PE O-42:9

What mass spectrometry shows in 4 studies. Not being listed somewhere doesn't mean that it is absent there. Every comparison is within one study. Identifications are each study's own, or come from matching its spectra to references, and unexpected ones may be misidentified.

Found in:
skeletal muscle (Mus musculus)  2 studies
epididymal adipose tissue (Mus musculus)  1 study
heart (Mus musculus)  1 study